**rpiA (Ribose-5-phosphate isomerase A) in Methanococcus maripaludis**

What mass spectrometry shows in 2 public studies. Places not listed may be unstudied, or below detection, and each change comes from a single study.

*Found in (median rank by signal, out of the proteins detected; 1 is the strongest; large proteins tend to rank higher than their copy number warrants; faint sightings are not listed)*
  cultured cells | #370 of 1200 (2 studies, 280 to 460)
  cultured cells (Methanococcus maripaludis with Desulfovibrio vulgaris) | #1700 of 3000 (1 study)

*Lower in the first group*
  HR2 coculture sample 1000 vs ancestral coculture [syntrophic coculture of Methanococcus maripaludis and Desulfovibrio vulgaris]: 2.6x (n=5)